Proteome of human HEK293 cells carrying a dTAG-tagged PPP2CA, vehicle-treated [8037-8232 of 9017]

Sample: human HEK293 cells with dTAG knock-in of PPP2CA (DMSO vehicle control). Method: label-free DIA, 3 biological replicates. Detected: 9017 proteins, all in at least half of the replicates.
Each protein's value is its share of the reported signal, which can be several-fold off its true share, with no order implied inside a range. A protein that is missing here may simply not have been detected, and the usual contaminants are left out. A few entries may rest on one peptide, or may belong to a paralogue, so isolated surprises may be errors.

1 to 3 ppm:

| symbol | description |
| --- | --- |
| AADAT | Kynurenine/alpha-aminoadipate aminotransferase, mitochondrial |
| ABCA2 | ATP-binding cassette sub-family A member 2 |
| ABCG2 | Broad substrate specificity ATP-binding cassette transporter ABCG2 |
| ADCY6 | Adenylate cyclase type 6 |
| ADGRA3 | Adhesion G protein-coupled receptor A3 |
| AEN | Apoptosis-enhancing nuclease |
| ALDH1A3 | Retinaldehyde dehydrogenase 3 |
| APOBEC3F | DNA dC->dU-editing enzyme APOBEC-3F |
| AREL1 | Apoptosis-resistant E3 ubiquitin protein ligase 1 |
| ARHGAP26 | Rho GTPase-activating protein 26 |
| ARHGAP28 | Rho GTPase-activating protein 28 |
| ARHGAP32 | Rho GTPase-activating protein 32 |
| ARHGAP42 | Rho GTPase-activating protein 42 |
| ARHGAP44 | Rho GTPase-activating protein 44 |
| ARHGAP45 | Rho GTPase-activating protein 45 |
| ARHGEF17 | Rho guanine nucleotide exchange factor 17 |
| ARNTL |  |
| ASB1 | Ankyrin repeat and SOCS box protein 1 |
| ATXN7L2 | Ataxin-7-like protein 2 |
| AUTS2 | Autism susceptibility gene 2 protein |
| AXIN1 | Axin-1 |
| B3GALNT2 | UDP-GalNAc:beta-1,3-N-acetylgalactosaminyltransferase 2 |
| B4GALNT3 | Beta-1,4-N-acetylgalactosaminyltransferase 3 |
| BCL11B | B-cell lymphoma/leukemia 11B |
| BDP1 | Transcription factor TFIIIB component B'' homolog |
| BMPR1A | Bone morphogenetic protein receptor type-1A |
| BMPR2 | Bone morphogenetic protein receptor type-2 |
| CALN1 | Calcium-binding protein 8 |
| CAMKV | CaM kinase-like vesicle-associated protein |
| CCNE2 | G1/S-specific cyclin-E2 |
| CDKN1B | Cyclin-dependent kinase inhibitor 1B |
| CEP295 | Centrosomal protein of 295 kDa |
| CHRNA5 | Neuronal acetylcholine receptor subunit alpha-5 |
| CHST12 | Carbohydrate sulfotransferase 12 |
| CNNM1 | Metal transporter CNNM1 |
| CNTLN | Centlein |
| COL9A3 | Collagen alpha-3(IX) chain |
| COQ10B | Coenzyme Q-binding protein COQ10 homolog B, mitochondrial |
| CPEB4 | Cytoplasmic polyadenylation element-binding protein 4 |
| CRAMP1 | Protein cramped-like |
| CTTNBP2 | Cortactin-binding protein 2 |
| DAPK1 | Death-associated protein kinase 1 |
| DCAF17 | DDB1- and CUL4-associated factor 17 |
| DDIT4 | DNA damage-inducible transcript 4 protein |
| DENND3 | DENN domain-containing protein 3 |
| DGCR6/DGCR6L | Protein DGCR6 |
| DGCR6L | Protein DGCR6L |
| DOLPP1 | Dolichyldiphosphatase 1 |
| DTWD1 | tRNA-uridine aminocarboxypropyltransferase 1 |
| DUS4L | tRNA-dihydrouridine(20a/20b) synthase [NAD(P)+]-like |
| DUSP19 | Dual specificity protein phosphatase 19 |
| EHBP1L1 | EH domain-binding protein 1-like protein 1 |
| ETV6 | Transcription factor ETV6 |
| EVI5L | EVI5-like protein |
| FAM13A | Protein FAM13A |
| FAM156A | Protein FAM156A/FAM156B |
| FAM210B | Protein FAM210B, mitochondrial |
| FMOD | Fibromodulin |
| FN3K | Fructosamine-3-kinase |
| FOXL2 | Forkhead box protein L2 |
| G2E3 | G2/M phase-specific E3 ubiquitin-protein ligase |
| GALNS | N-acetylgalactosamine-6-sulfatase |
| GALNT12/GALNT4 | Polypeptide N-acetylgalactosaminyltransferase 12 |
| GAS2L3 | GAS2-like protein 3 |
| GLI3 | Transcriptional activator GLI3 |
| GPRC5B | G-protein coupled receptor family C group 5 member B |
| GPRIN1 | G protein-regulated inducer of neurite outgrowth 1 |
| HASPIN | Serine/threonine-protein kinase haspin |
| HEXD | Hexosaminidase D |
| HIC1 | Hypermethylated in cancer 1 protein |
| HLA-DQB1 | HLA class II histocompatibility antigen, DQ beta 1 chain |
| HLA-E | HLA class I histocompatibility antigen, alpha chain E |
| HOXB4 | Homeobox protein Hox-B4 |
| HOXB6 | Homeobox protein Hox-B6 |
| IER5 | Immediate early response gene 5 protein |
| IFIH1 | Interferon-induced helicase C domain-containing protein 1 |
| IFITM1/IFITM2/IFITM3 | Interferon-induced transmembrane protein 1 |
| IFT88 | Intraflagellar transport protein 88 homolog |
| IGFBP4 | Insulin-like growth factor-binding protein 4 |
| JARID2 | Protein Jumonji |
| KCTD18 | BTB/POZ domain-containing protein KCTD18 |
| KDM5B | Lysine-specific demethylase 5B |
| KIAA1958 | Uncharacterized protein KIAA1958 |
| KIRREL1 | Kin of IRRE-like protein 1 |
| LHFPL2 | LHFPL tetraspan subfamily member 2 protein |
| LIPE | Hormone-sensitive lipase |
| LMF1 | Lipase maturation factor 1 |
| LPIN3 | Phosphatidate phosphatase LPIN3 |
| MAN2B2 | Epididymis-specific alpha-mannosidase |
| MAST3 | Microtubule-associated serine/threonine-protein kinase 3 |
| MDM2 | E3 ubiquitin-protein ligase Mdm2 |
| MEIS3/MEIS3P1 | Homeobox protein Meis3 |
| METAP1D | Methionine aminopeptidase 1D, mitochondrial |
| MEX3C | RNA-binding E3 ubiquitin-protein ligase MEX3C |
| MINDY4 | Probable ubiquitin carboxyl-terminal hydrolase MINDY-4 |
| MKNK2 | MAP kinase-interacting serine/threonine-protein kinase 2 |
| MLLT10 | Protein AF-10 |
| MMP15 | Matrix metalloproteinase-15 |
| MPC1 | Mitochondrial pyruvate carrier 1 |
| MRM1 | rRNA methyltransferase 1, mitochondrial |
| MT1X | Metallothionein-1X |
| MYO5C | Unconventional myosin-Vc |
| NAB2 | NGFI-A-binding protein 2 |
| NCKAP5L | Nck-associated protein 5-like |
| NFE2L1 | Endoplasmic reticulum membrane sensor NFE2L1 |
| NKX6-1 | Homeobox protein Nkx-6.1 |
| NPRL2 | GATOR1 complex protein NPRL2 |
| NR3C2 | Mineralocorticoid receptor |
| NR4A3 | Nuclear receptor subfamily 4 group A member 3 |
| NRBP2 | Nuclear receptor-binding protein 2 |
| NTN1 | Netrin-1 |
| NXPE3 | NXPE family member 3 |
| OAS3 | 2'-5'-oligoadenylate synthase 3 |
| PCGF5 | Polycomb group RING finger protein 5 |
| PDE4D | 3',5'-cyclic-AMP phosphodiesterase 4D |
| PDX1 | Pancreas/duodenum homeobox protein 1 |
| PEX26 | Peroxisome assembly protein 26 |
| PIK3C2B | Phosphatidylinositol 4-phosphate 3-kinase C2 domain-containing subunit beta |
| PLEKHN1 | Pleckstrin homology domain-containing family N member 1 |
| PLXNA3 | Plexin-A3 |
| POLH | DNA polymerase eta |
| PPP1R37 | Protein phosphatase 1 regulatory subunit 37 |
| PPP2R3A | Serine/threonine-protein phosphatase 2A regulatory subunit B'' subunit alpha |
| PRDM2 | PR domain zinc finger protein 2 |
| PRKCQ | Protein kinase C theta type |
| PSEN2 | Presenilin-2 |
| PTMA | Prothymosin alpha |
| RAC2 | Ras-related C3 botulinum toxin substrate 2 |
| RBM48 | RNA-binding protein 48 |
| RENBP | N-acylglucosamine 2-epimerase |
| RNF10 | E3 ubiquitin-protein ligase RNF10 |
| RNF216 | E3 ubiquitin-protein ligase RNF216 |
| RTL10 | Protein Bop |
| SAMD9 | Sterile alpha motif domain-containing protein 9 |
| SDCCAG8 | Serologically defined colon cancer antigen 8 |
| SDHAF3 | Succinate dehydrogenase assembly factor 3, mitochondrial |
| SDHD | Succinate dehydrogenase [ubiquinone] cytochrome b small subunit, mitochondrial |
| SEMA4G | Semaphorin-4G |
| SESN3 | Sestrin-3 |
| SETD5 | Histone-lysine N-methyltransferase SETD5 |
| SFMBT2 | Scm-like with four MBT domains protein 2 |
| SHB | SH2 domain-containing adapter protein B |
| SLC25A38 | Mitochondrial glycine transporter |
| SLC2A4 | Solute carrier family 2, facilitated glucose transporter member 4 |
| SLC38A10 | Solute carrier family 38 member 10 |
| SLCO4A1 | Solute carrier organic anion transporter family member 4A1 |
| SMURF1/SMURF2 | E3 ubiquitin-protein ligase SMURF1 |
| SNRK | SNF-related serine/threonine-protein kinase |
| SNX16 | Sorting nexin-16 |
| SOX2 | Transcription factor SOX-2 |
| SPPL2B | Signal peptide peptidase-like 2B |
| SRPX | Sushi repeat-containing protein SRPX |
| STIL | SCL-interrupting locus protein |
| SYDE2 | Rho GTPase-activating protein SYDE2 |
| SYPL2 | Synaptophysin-like protein 2 |
| SYT1 | Synaptotagmin-1 |
| SYT6 | Synaptotagmin-6 |
| TBC1D14 | TBC1 domain family member 14 |
| TBX1/TBX10 | T-box transcription factor TBX1 |
| TCF19 | Transcription factor 19 |
| TESK2 | Dual specificity testis-specific protein kinase 2 |
| TFEB | Transcription factor EB |
| TGFBI | Transforming growth factor-beta-induced protein ig-h3 |
| TMEM161B | Transmembrane protein 161B |
| TMEM222 | Transmembrane protein 222 |
| TMEM250 | Transmembrane protein 250 |
| TMEM94 | Transmembrane protein 94 |
| TNFAIP2 | Tumor necrosis factor alpha-induced protein 2 |
| TOPORS | E3 ubiquitin-protein ligase Topors |
| TRAF4 | TNF receptor-associated factor 4 |
| TRAM2 | Translocating chain-associated membrane protein 2 |
| TRIM37 | E3 ubiquitin-protein ligase TRIM37 |
| TRIM58 | E3 ubiquitin-protein ligase TRIM58 |
| TRIM8 | E3 ubiquitin-protein ligase TRIM8 |
| TSPAN9 | Tetraspanin-9 |
| TSPYL2 | Testis-specific Y-encoded-like protein 2 |
| TTC12 | Tetratricopeptide repeat protein 12 |
| TTC3 | E3 ubiquitin-protein ligase TTC3 |
| TUSC3 | Dolichyl-diphosphooligosaccharide--protein glycosyltransferase subunit TUSC3 |
| UGCG | Ceramide glucosyltransferase |
| VAV3 | Guanine nucleotide exchange factor VAV3 |
| WDFY2 | WD repeat and FYVE domain-containing protein 2 |
| ZBTB48 | Zinc finger and BTB domain-containing protein 48 |
| ZBTB8A | Zinc finger and BTB domain-containing protein 8A |
| ZC3H6 | Zinc finger CCCH domain-containing protein 6 |
| ZCCHC7 | Zinc finger CCHC domain-containing protein 7 |
| ZFP64 | Zinc finger protein 64 |
| ZMAT5 | Zinc finger matrin-type protein 5 |
| ZNF142 | Zinc finger protein 142 |
| ZNF250 | Zinc finger protein 250 |
| ZNF280D | Zinc finger protein 280D |
| ZNF320/ZNF616/ZNF765/… | Zinc finger protein 320 |
| ZNF445 | Zinc finger protein 445 |
| ZNF628 | Zinc finger protein 628 |
| ZNF654 | Zinc finger protein 654 |
| ZNF771 | Zinc finger protein 771 |